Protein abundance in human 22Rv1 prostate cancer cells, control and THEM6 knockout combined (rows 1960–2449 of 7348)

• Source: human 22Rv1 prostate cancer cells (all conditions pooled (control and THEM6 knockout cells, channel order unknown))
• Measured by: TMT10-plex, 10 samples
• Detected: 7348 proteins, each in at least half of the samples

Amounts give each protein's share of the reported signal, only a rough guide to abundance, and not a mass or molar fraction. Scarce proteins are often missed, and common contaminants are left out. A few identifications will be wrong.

1960. BOD1L1 [Q8NFC6] — 91 ppm
1961. UTP14A [Q9BVJ6] — 91 ppm
1962. TSN [Q15631] — 91 ppm
1963. EIF2AK2 [P19525] — 90 ppm
1964. TRAPPC5 [Q8IUR0] — 90 ppm
1965. LSS [P48449] — 90 ppm
1966. PTGR2 [Q8N8N7] — 90 ppm
1967. GBE1 [Q04446] — 90 ppm
1968. GET3 [O43681] — 90 ppm
1969. TST [Q16762] — 90 ppm
1970. DDX47 [Q9H0S4] — 90 ppm
1971. PAXBP1 [Q9Y5B6] — 90 ppm
1972. TOMM40 [O96008] — 90 ppm
1973. MTHFD2 [P13995] — 90 ppm
1974. CWC22 [Q9HCG8] — 90 ppm
1975. CETN2/CETN1 [P41208] — 90 ppm
1976. RDH11 [Q8TC12] — 90 ppm
1977. SYNRG [Q9UMZ2] — 90 ppm
1978. UBE2S [Q16763] — 90 ppm
1979. PAAF1 [Q9BRP4] — 89 ppm
1980. UBL4A [P11441] — 89 ppm
1981. STAMBP [O95630] — 89 ppm
1982. PYCR1 [P32322] — 89 ppm
1983. VAMP8 [Q9BV40] — 89 ppm
1984. MMUT [P22033] — 89 ppm
1985. STIM1 [Q13586] — 89 ppm
1986. ENAH [Q8N8S7] — 89 ppm
1987. GLUL [P15104] — 89 ppm
1988. NDUFAF2 [Q8N183] — 89 ppm
1989. ANAPC7 [Q9UJX3] — 89 ppm
1990. FYTTD1 [Q96QD9] — 89 ppm
1991. PSMG1 [O95456] — 89 ppm
1992. UQCRQ [O14949] — 89 ppm
1993. AP2A1 [O95782] — 89 ppm
1994. MLF2 [Q15773] — 89 ppm
1995. POLR1B [Q9H9Y6] — 89 ppm
1996. NIPSNAP1 [Q9BPW8] — 89 ppm
1997. RAB18 [Q9NP72] — 89 ppm
1998. TSNAX [Q99598] — 88 ppm
1999. R3HCC1 [Q9Y3T6] — 88 ppm
2000. DNAJC10 [Q8IXB1] — 88 ppm
2001. PICALM [Q13492] — 88 ppm
2002. PIGS [Q96S52] — 88 ppm
2003. TUBGCP2 [Q9BSJ2] — 88 ppm
2004. DECR2 [Q9NUI1] — 88 ppm
2005. CELF1 [Q92879] — 88 ppm
2006. CHTOP [Q9Y3Y2] — 88 ppm
2007. PHKB [Q93100] — 88 ppm
2008. PFDN5 [Q99471] — 88 ppm
2009. BTAF1 [O14981] — 88 ppm
2010. COPZ1 [P61923] — 88 ppm
2011. LLGL2 [Q6P1M3] — 88 ppm
2012. PPP5C [P53041] — 87 ppm
2013. SGPL1 [O95470] — 87 ppm
2014. DAAM1 [Q9Y4D1] — 87 ppm
2015. TSC2 [P49815] — 87 ppm
2016. ATR [Q13535] — 87 ppm
2017. RABGAP1L [Q5R372] — 87 ppm
2018. BYSL [Q13895] — 87 ppm
2019. ESRP1 [Q6NXG1] — 87 ppm
2020. SAMHD1 [Q9Y3Z3] — 87 ppm
2021. ABCB6 [Q9NP58] — 87 ppm
2022. ATP6V1D [Q9Y5K8] — 87 ppm
2023. KPNA6 [O60684] — 87 ppm
2024. SUZ12 [Q15022] — 87 ppm
2025. PRPF38B [Q5VTL8] — 87 ppm
2026. ZMAT2 [Q96NC0] — 87 ppm
2027. GGPS1 [O95749] — 87 ppm
2028. CANT1 [Q8WVQ1] — 86 ppm
2029. RAB8A [P61006] — 86 ppm
2030. CFL2 [Q9Y281] — 86 ppm
2031. C2CD5 [Q86YS7] — 86 ppm
2032. OCIAD1 [Q9NX40] — 86 ppm
2033. WDR43 [Q15061] — 86 ppm
2034. MRPS18A [Q9NVS2] — 86 ppm
2035. STXBP3 [O00186] — 86 ppm
2036. SPR [P35270] — 86 ppm
2037. NEK9 [Q8TD19] — 86 ppm
2038. HMGCL [P35914] — 86 ppm
2039. CEP170 [Q5SW79] — 86 ppm
2040. PPP2R1B [P30154] — 86 ppm
2041. NPC2 [P61916] — 86 ppm
2042. NELFA [Q9H3P2] — 86 ppm
2043. NUDCD1 [Q96RS6] — 86 ppm
2044. GMPPB [Q9Y5P6] — 85 ppm
2045. PPP1R9B [Q96SB3] — 85 ppm
2046. IDH3A [P50213] — 85 ppm
2047. DDT/DDTL [P30046] — 85 ppm
2048. TAF5 [Q15542] — 85 ppm
2049. EEF2K [O00418] — 85 ppm
2050. UQCR10 [Q9UDW1] — 85 ppm
2051. USP54 [Q70EL1] — 85 ppm
2052. PPIL3 [Q9H2H8] — 85 ppm
2053. CAPNS1 [P04632] — 85 ppm
2054. PAIP2 [Q9BPZ3] — 85 ppm
2055. RAD50 [Q92878] — 85 ppm
2056. RNPS1 [Q15287] — 85 ppm
2057. SLIRP [Q9GZT3] — 85 ppm
2058. PKM [P14618] — 85 ppm
2059. CTDSPL2 [Q05D32] — 85 ppm
2060. BAG2 [O95816] — 85 ppm
2061. SF3A2 [Q15428] — 85 ppm
2062. ATP6AP1 [Q15904] — 85 ppm
2063. XPC [Q01831] — 84 ppm
2064. IQSEC2 [Q5JU85] — 84 ppm
2065. PELO [Q9BRX2] — 84 ppm
2066. WDR44 [Q5JSH3] — 84 ppm
2067. GTF3C4 [Q9UKN8] — 84 ppm
2068. PAFAH1B2 [P68402] — 84 ppm
2069. MRPS35 [P82673] — 84 ppm
2070. PDPR [Q8NCN5] — 84 ppm
2071. EXOC2 [Q96KP1] — 84 ppm
2072. ITPA [Q9BY32] — 84 ppm
2073. AKAP8 [O43823] — 84 ppm
2074. PITRM1 [Q5JRX3] — 84 ppm
2075. SETD7 [Q8WTS6] — 84 ppm
2076. ISY1 [Q9ULR0] — 84 ppm
2077. PPIE [Q9UNP9] — 84 ppm
2078. LNPK [Q9C0E8] — 84 ppm
2079. COPS6 [Q7L5N1] — 84 ppm
2080. MRPL20 [Q9BYC9] — 84 ppm
2081. TRIP13 [Q15645] — 84 ppm
2082. FBLL1 [A6NHQ2] — 84 ppm
2083. DDX41 [Q9UJV9] — 84 ppm
2084. MIX23 [Q4VC31] — 84 ppm
2085. CPE [P16870] — 83 ppm
2086. VPS4A [Q9UN37] — 83 ppm
2087. GCC1 [Q96CN9] — 83 ppm
2088. SH3GL1 [Q99961] — 83 ppm
2089. BAG3 [O95817] — 83 ppm
2090. NUP62 [P37198] — 83 ppm
2091. TES [Q9UGI8] — 83 ppm
2092. LMTK2 [Q8IWU2] — 83 ppm
2093. ARHGAP20 [Q9P2F6] — 83 ppm
2094. CSK [P41240] — 83 ppm
2095. RAVER1 [Q8IY67] — 83 ppm
2096. ACTR1A [P61163] — 83 ppm
2097. SCO2 [O43819] — 83 ppm
2098. RPL36A [P83881] — 83 ppm
2099. DAP3 [P51398] — 83 ppm
2100. SURF6 [O75683] — 83 ppm
2101. AATF [Q9NY61] — 83 ppm
2102. NUP54 [Q7Z3B4] — 83 ppm
2103. NDUFAF4 [Q9P032] — 83 ppm
2104. TK1 [P04183] — 82 ppm
2105. NCAPG [Q9BPX3] — 82 ppm
2106. RILPL1 [Q5EBL4] — 82 ppm
2107. PPP1CC [P36873] — 82 ppm
2108. AKT2 [P31751] — 82 ppm
2109. XPOT [O43592] — 82 ppm
2110. DDX39A [O00148] — 82 ppm
2111. ERC1 [Q8IUD2] — 82 ppm
2112. ALDH5A1 [P51649] — 82 ppm
2113. GTF2E2 [P29084] — 82 ppm
2114. PLS1 [Q14651] — 82 ppm
2115. DIAPH2 [O60879] — 82 ppm
2116. ARFGEF2 [Q9Y6D5] — 82 ppm
2117. MRPS22 [P82650] — 82 ppm
2118. GOLGA1 [Q92805] — 82 ppm
2119. ANKRD17 [O75179] — 82 ppm
2120. NIF3L1 [Q9GZT8] — 82 ppm
2121. SETD3 [Q86TU7] — 82 ppm
2122. TMBIM6 [P55061] — 82 ppm
2123. RSBN1L [Q6PCB5] — 82 ppm
2124. BRIX1 [Q8TDN6] — 81 ppm
2125. NOL9 [Q5SY16] — 81 ppm
2126. TEX10 [Q9NXF1] — 81 ppm
2127. DPCD [Q9BVM2] — 81 ppm
2128. CWC27 [Q6UX04] — 81 ppm
2129. EEF1E1 [O43324] — 81 ppm
2130. CUX1 [P39880] — 81 ppm
2131. HPCAL1/HPCA [P37235] — 81 ppm
2132. UBE2Z [Q9H832] — 81 ppm
2133. TPD52L1 [Q16890] — 81 ppm
2134. ELAPOR1 [Q6UXG2] — 81 ppm
2135. HTRA1 [Q92743] — 81 ppm
2136. ZFYVE16 [Q7Z3T8] — 81 ppm
2137. NT5C3A [Q9H0P0] — 81 ppm
2138. GPATCH4 [Q5T3I0] — 81 ppm
2139. COPS8 [Q99627] — 81 ppm
2140. GNL1 [P36915] — 80 ppm
2141. RIOK1 [Q9BRS2] — 80 ppm
2142. CEP55 [Q53EZ4] — 80 ppm
2143. FOXK1 [P85037] — 80 ppm
2144. GTF3C3 [Q9Y5Q9] — 80 ppm
2145. DAG1 [Q14118] — 80 ppm
2146. SRI [P30626] — 80 ppm
2147. ERAP1 [Q9NZ08] — 80 ppm
2148. SLC39A11 [Q8N1S5] — 80 ppm
2149. MISP [Q8IVT2] — 80 ppm
2150. RDH13 [Q8NBN7] — 80 ppm
2151. GATAD2A [Q86YP4] — 80 ppm
2152. EIF1/EIF1B [P41567] — 80 ppm
2153. HELZ2 [Q9BYK8] — 80 ppm
2154. ELP2 [Q6IA86] — 79 ppm
2155. AP3S1 [Q92572] — 79 ppm
2156. NSD1 [Q96L73] — 79 ppm
2157. EMC2 [Q15006] — 79 ppm
2158. TICAM2/TMED7 [Q86XR7] — 79 ppm
2159. GCC2 [Q8IWJ2] — 79 ppm
2160. RFC5 [P40937] — 79 ppm
2161. RTCA [O00442] — 79 ppm
2162. FAF2 [Q96CS3] — 79 ppm
2163. NDUFA4 [O00483] — 79 ppm
2164. TRIM33 [Q9UPN9] — 79 ppm
2165. PHAX [Q9H814] — 79 ppm
2166. STK11IP [Q8N1F8] — 79 ppm
2167. SUN1 [O94901] — 79 ppm
2168. SPINT1 [O43278] — 79 ppm
2169. DRG1 [Q9Y295] — 78 ppm
2170. SLC30A9 [Q6PML9] — 78 ppm
2171. RNASET2 [O00584] — 78 ppm
2172. AACS [Q86V21] — 78 ppm
2173. EML2 [O95834] — 78 ppm
2174. PPP6R3 [Q5H9R7] — 78 ppm
2175. NOL11 [Q9H8H0] — 78 ppm
2176. GTF3C5 [Q9Y5Q8] — 78 ppm
2177. ATP6V1H [Q9UI12] — 78 ppm
2178. AARS2 [Q5JTZ9] — 78 ppm
2179. NCBP2 [P52298] — 78 ppm
2180. NHP2 [Q9NX24] — 78 ppm
2181. CEP131 [Q9UPN4] — 78 ppm
2182. TAF6 [P49848] — 78 ppm
2183. MAOA [P21397] — 78 ppm
2184. MYOF [Q9NZM1] — 78 ppm
2185. EIF2B3 [Q9NR50] — 78 ppm
2186. ANXA1 [P04083] — 78 ppm
2187. POLE [Q07864] — 78 ppm
2188. CSNK2A2 [P19784] — 78 ppm
2189. GGA1 [Q9UJY5] — 78 ppm
2190. SAMM50 [Q9Y512] — 77 ppm
2191. METTL13 [Q8N6R0] — 77 ppm
2192. LACTB [P83111] — 77 ppm
2193. KDM2A [Q9Y2K7] — 77 ppm
2194. RPL26L1 [Q9UNX3] — 77 ppm
2195. IPO4 [Q8TEX9] — 77 ppm
2196. NUFIP2 [Q7Z417] — 77 ppm
2197. H2AC21 [Q8IUE6] — 77 ppm
2198. UBE2C [O00762] — 77 ppm
2199. LZIC [Q8WZA0] — 77 ppm
2200. PLOD1 [Q02809] — 77 ppm
2201. MTX1 [Q13505] — 77 ppm
2202. AGPAT1 [Q99943] — 77 ppm
2203. TTI1 [O43156] — 77 ppm
2204. PEX3 [P56589] — 77 ppm
2205. SCAMP1 [O15126] — 77 ppm
2206. PANK4 [Q9NVE7] — 77 ppm
2207. FRYL [O94915] — 77 ppm
2208. MRPL47 [Q9HD33] — 77 ppm
2209. MRPS26 [Q9BYN8] — 76 ppm
2210. EMC7 [Q9NPA0] — 76 ppm
2211. BCAS2 [O75934] — 76 ppm
2212. CHEK2 [O96017] — 76 ppm
2213. TTF2 [Q9UNY4] — 76 ppm
2214. QNG1 [Q5T6V5] — 76 ppm
2215. BNIP1 [Q12981] — 76 ppm
2216. ADD1 [P35611] — 76 ppm
2217. LIMS1 [P48059] — 76 ppm
2218. LRRC40 [Q9H9A6] — 76 ppm
2219. MAGEA1 [P43355] — 76 ppm
2220. PRKAG1 [P54619] — 76 ppm
2221. PELP1 [Q8IZL8] — 76 ppm
2222. HIBADH [P31937] — 76 ppm
2223. ADO [Q96SZ5] — 76 ppm
2224. AGAP3 [Q96P47] — 76 ppm
2225. LZTS3 [O60299] — 76 ppm
2226. NOP9 [Q86U38] — 76 ppm
2227. INTS7 [Q9NVH2] — 76 ppm
2228. NOL10 [Q9BSC4] — 75 ppm
2229. GCDH [Q92947] — 75 ppm
2230. DMPK [Q09013] — 75 ppm
2231. DDAH2 [O95865] — 75 ppm
2232. EXOC3 [O60645] — 75 ppm
2233. DPH5 [Q9H2P9] — 75 ppm
2234. TTLL12 [Q14166] — 75 ppm
2235. LAMTOR3 [Q9UHA4] — 75 ppm
2236. PCYT2 [Q99447] — 75 ppm
2237. AP3B1 [O00203] — 75 ppm
2238. MME [P08473] — 75 ppm
2239. COPG2 [Q9UBF2] — 75 ppm
2240. WDR3 [Q9UNX4] — 75 ppm
2241. CERS6 [Q6ZMG9] — 75 ppm
2242. WBP2 [Q969T9] — 75 ppm
2243. PIK3CB [P42338] — 75 ppm
2244. PRPS1 [P60891] — 75 ppm
2245. STBD1 [O95210] — 75 ppm
2246. HMCES [Q96FZ2] — 75 ppm
2247. UBE2Q1 [Q7Z7E8] — 75 ppm
2248. AGRN [O00468] — 75 ppm
2249. PLK1 [P53350] — 74 ppm
2250. ARPC1A [Q92747] — 74 ppm
2251. NCAPD3 [P42695] — 74 ppm
2252. AAAS [Q9NRG9] — 74 ppm
2253. GLS [O94925] — 74 ppm
2254. EHD4 [Q9H223] — 74 ppm
2255. TUBB3 [Q13509] — 74 ppm
2256. TPMT [P51580] — 74 ppm
2257. STXBP2 [Q15833] — 74 ppm
2258. NUDCD3 [Q8IVD9] — 74 ppm
2259. SQSTM1 [Q13501] — 74 ppm
2260. PIK3C2A [O00443] — 74 ppm
2261. UBFD1 [O14562] — 74 ppm
2262. STAG1 [Q8WVM7] — 74 ppm
2263. TAOK1 [Q7L7X3] — 74 ppm
2264. YTHDC2 [Q9H6S0] — 74 ppm
2265. PIK3R2 [O00459] — 74 ppm
2266. TIAL1 [Q01085] — 74 ppm
2267. ATG7 [O95352] — 74 ppm
2268. HAT1 [O14929] — 74 ppm
2269. PDIA5 [Q14554] — 74 ppm
2270. NCBP3 [Q53F19] — 74 ppm
2271. B2M [P61769] — 73 ppm
2272. ACSL1 [P33121] — 73 ppm
2273. STX5 [Q13190] — 73 ppm
2274. EXOC6 [Q8TAG9] — 73 ppm
2275. SNRPD3 [P62318] — 73 ppm
2276. NCAPG2 [Q86XI2] — 73 ppm
2277. RAB3D [O95716] — 73 ppm
2278. STRN [O43815] — 73 ppm
2279. PYGB [P11216] — 73 ppm
2280. CLIC4 [Q9Y696] — 73 ppm
2281. POLE3 [Q9NRF9] — 73 ppm
2282. DDX56 [Q9NY93] — 73 ppm
2283. CHLSN [Q9BRJ6] — 73 ppm
2284. NDUFA13 [Q9P0J0] — 73 ppm
2285. MED1 [Q15648] — 73 ppm
2286. DPP7 [Q9UHL4] — 73 ppm
2287. MICU1 [Q9BPX6] — 73 ppm
2288. TCAF1 [Q9Y4C2] — 73 ppm
2289. ERBIN [Q96RT1] — 72 ppm
2290. ARIH1 [Q9Y4X5] — 72 ppm
2291. MAK16 [Q9BXY0] — 72 ppm
2292. DHX36 [Q9H2U1] — 72 ppm
2293. IDH3B [O43837] — 72 ppm
2294. TBC1D10B [Q4KMP7] — 72 ppm
2295. ZNF318 [Q5VUA4] — 72 ppm
2296. FAR1 [Q8WVX9] — 72 ppm
2297. MRPL13 [Q9BYD1] — 72 ppm
2298. RIPK1 [Q13546] — 72 ppm
2299. DYNC1LI2 [O43237] — 72 ppm
2300. HCCS [P53701] — 71 ppm
2301. ZYX [Q15942] — 71 ppm
2302. APMAP [Q9HDC9] — 71 ppm
2303. MPHOSPH6 [Q99547] — 71 ppm
2304. PRXL2A [Q9BRX8] — 71 ppm
2305. TIMM10 [P62072] — 71 ppm
2306. KNL1 [Q8NG31] — 71 ppm
2307. ISG20L2 [Q9H9L3] — 71 ppm
2308. UAP1L1 [Q3KQV9] — 71 ppm
2309. EEFSEC [P57772] — 71 ppm
2310. MRPL2 [Q5T653] — 70 ppm
2311. MVD [P53602] — 70 ppm
2312. TMTC3 [Q6ZXV5] — 70 ppm
2313. APPL1 [Q9UKG1] — 70 ppm
2314. ATM [Q13315] — 70 ppm
2315. NDUFB5 [O43674] — 70 ppm
2316. SDF2L1 [Q9HCN8] — 70 ppm
2317. BIRC6 [Q9NR09] — 70 ppm
2318. USP24 [Q9UPU5] — 70 ppm
2319. GMPPA [Q96IJ6] — 70 ppm
2320. CHD8 [Q9HCK8] — 70 ppm
2321. ABCB7 [O75027] — 70 ppm
2322. COX14 [Q96I36] — 70 ppm
2323. CCDC86 [Q9H6F5] — 70 ppm
2324. NDUFB8 [O95169] — 70 ppm
2325. CIZ1 [Q9ULV3] — 69 ppm
2326. ARHGAP5 [Q13017] — 69 ppm
2327. IRF2BPL [Q9H1B7] — 69 ppm
2328. TJP3 [O95049] — 69 ppm
2329. WFS1 [O76024] — 69 ppm
2330. NQO1 [P15559] — 69 ppm
2331. AP2S1 [P53680] — 69 ppm
2332. MSX2 [P35548] — 69 ppm
2333. MRPL16 [Q9NX20] — 69 ppm
2334. ZC3H4 [Q9UPT8] — 69 ppm
2335. SLC39A7 [Q92504] — 69 ppm
2336. NELFE [P18615] — 69 ppm
2337. SLC25A20 [O43772] — 69 ppm
2338. CYRIB [Q9NUQ9] — 69 ppm
2339. DDX19A/DDX19B [Q9NUU7] — 69 ppm
2340. IRGQ [Q8WZA9] — 69 ppm
2341. ASAH1 [Q13510] — 69 ppm
2342. CNOT2 [Q9NZN8] — 69 ppm
2343. SEL1L [Q9UBV2] — 69 ppm
2344. RBM19 [Q9Y4C8] — 69 ppm
2345. LAMC1 [P11047] — 69 ppm
2346. SEPTIN5 [Q99719] — 68 ppm
2347. ATP6V0A2 [Q9Y487] — 68 ppm
2348. SLAIN2 [Q9P270] — 68 ppm
2349. HSPA2 [P54652] — 68 ppm
2350. PACSIN2 [Q9UNF0] — 68 ppm
2351. TRMT112 [Q9UI30] — 68 ppm
2352. CTSA [P10619] — 68 ppm
2353. AGPS [O00116] — 68 ppm
2354. TPM4 [P67936] — 68 ppm
2355. AIP [O00170] — 68 ppm
2356. NCOR1 [O75376] — 68 ppm
2357. FYCO1 [Q9BQS8] — 68 ppm
2358. SFXN3 [Q9BWM7] — 68 ppm
2359. CDKN2AIPNL [Q96HQ2] — 68 ppm
2360. POLB [P06746] — 68 ppm
2361. DOCK6 [Q96HP0] — 68 ppm
2362. TIMM21 [Q9BVV7] — 68 ppm
2363. RRP8 [O43159] — 68 ppm
2364. MMAB [Q96EY8] — 68 ppm
2365. PDCD4 [Q53EL6] — 68 ppm
2366. SUOX [P51687] — 68 ppm
2367. ABCB10 [Q9NRK6] — 68 ppm
2368. AARSD1 [Q9BTE6] — 68 ppm
2369. ENY2 [Q9NPA8] — 68 ppm
2370. HSD17B7 [P56937] — 67 ppm
2371. NEDD1 [Q8NHV4] — 67 ppm
2372. KIAA1671 [Q9BY89] — 67 ppm
2373. GALE [Q14376] — 67 ppm
2374. PIGT [Q969N2] — 67 ppm
2375. UAP1 [Q16222] — 67 ppm
2376. MRPL45 [Q9BRJ2] — 67 ppm
2377. DENND4C [Q5VZ89] — 67 ppm
2378. PHF6 [Q8IWS0] — 67 ppm
2379. GTPBP10 [A4D1E9] — 67 ppm
2380. PSAP [P07602] — 67 ppm
2381. SUN2 [Q9UH99] — 67 ppm
2382. CD2BP2 [O95400] — 67 ppm
2383. GNA13 [Q14344] — 67 ppm
2384. NCOA2 [Q15596] — 67 ppm
2385. DRG2 [P55039] — 67 ppm
2386. EXOSC2 [Q13868] — 67 ppm
2387. TRAPPC11 [Q7Z392] — 67 ppm
2388. NAGK [Q9UJ70] — 66 ppm
2389. SLC38A10 [Q9HBR0] — 66 ppm
2390. GMPR2 [Q9P2T1] — 66 ppm
2391. PSMB4 [P28070] — 66 ppm
2392. MBD2 [Q9UBB5] — 66 ppm
2393. PC [P11498] — 66 ppm
2394. TEX264 [Q9Y6I9] — 66 ppm
2395. USP19 [O94966] — 66 ppm
2396. SGTA [O43765] — 66 ppm
2397. ITGB1 [P05556] — 66 ppm
2398. MGA [Q8IWI9] — 66 ppm
2399. ELP3 [Q9H9T3] — 66 ppm
2400. DHCR7 [Q9UBM7] — 66 ppm
2401. UBE2D3/UBE2D2 [P61077] — 66 ppm
2402. OXR1 [Q8N573] — 66 ppm
2403. CMPK1 [P30085] — 66 ppm
2404. KATNA1 [O75449] — 66 ppm
2405. WDR46 [O15213] — 66 ppm
2406. MRPS30 [Q9NP92] — 66 ppm
2407. GTF2E1 [P29083] — 66 ppm
2408. SRRM1 [Q8IYB3] — 66 ppm
2409. PPIL1 [Q9Y3C6] — 66 ppm
2410. SUGP2 [Q8IX01] — 66 ppm
2411. MALSU1 [Q96EH3] — 66 ppm
2412. MECP2 [P51608] — 66 ppm
2413. NAA16 [Q6N069] — 65 ppm
2414. COG7 [P83436] — 65 ppm
2415. SMG7 [Q92540] — 65 ppm
2416. USP36 [Q9P275] — 65 ppm
2417. SMS [P52788] — 65 ppm
2418. MRPL49 [Q13405] — 65 ppm
2419. UBR7 [Q8N806] — 65 ppm
2420. MAT2B [Q9NZL9] — 65 ppm
2421. NHERF2 [Q15599] — 65 ppm
2422. UTP4 [Q969X6] — 65 ppm
2423. NOL7 [Q9UMY1] — 65 ppm
2424. RAB22A [Q9UL26] — 65 ppm
2425. CDC27 [P30260] — 65 ppm
2426. CARMIL1 [Q5VZK9] — 65 ppm
2427. STX4 [Q12846] — 65 ppm
2428. RNF214 [Q8ND24] — 65 ppm
2429. DIMT1 [Q9UNQ2] — 65 ppm
2430. SBF1 [O95248] — 65 ppm
2431. MYO1D [O94832] — 65 ppm
2432. MED12 [Q93074] — 65 ppm
2433. ESF1 [Q9H501] — 65 ppm
2434. YES1 [P07947] — 65 ppm
2435. RAB5B [P61020] — 65 ppm
2436. P3H3 [Q8IVL6] — 65 ppm
2437. POLR3A [O14802] — 65 ppm
2438. SRSF2 [Q01130] — 65 ppm
2439. FSCN1 [Q16658] — 65 ppm
2440. HGS [O14964] — 65 ppm
2441. POLRMT [O00411] — 65 ppm
2442. PPP2R2A [P63151] — 65 ppm
2443. SCAF1 [Q9H7N4] — 64 ppm
2444. SPCS3 [P61009] — 64 ppm
2445. CWC15 [Q9P013] — 64 ppm
2446. NIFK [Q9BYG3] — 64 ppm
2447. LCMT1 [Q9UIC8] — 64 ppm
2448. ELMO3 [Q96BJ8] — 64 ppm
2449. CLCC1 [Q96S66] — 64 ppm